tauD Alpha-ketoglutarate-dependent taurine dioxygenase in Escherichia coli

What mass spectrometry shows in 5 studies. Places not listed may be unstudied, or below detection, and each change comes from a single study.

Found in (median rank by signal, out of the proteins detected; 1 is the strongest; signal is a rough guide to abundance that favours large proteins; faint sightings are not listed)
cultured cells	#1400 of 2300 (1 study)

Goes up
TMN vs water control — biofilms of Escherichia coli strain Ec775 — 1.8x (n=4)
fur deletion vs wild type, aerobic growth — Escherichia coli K-12 MG1655 cells grown in MOPS glucose minimal medium — 3.4x (n=3)
early stationary phase vs exponential phase — Escherichia coli K-12 DH5α cells grown in M9LB medium — 2.3x (n=3)

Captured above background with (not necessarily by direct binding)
DXPS pull-down vs blank control — pull-downs from Escherichia coli MG1655 lysate with His-tag immobilized DXPS — 2.1x (n=3, technical repeats)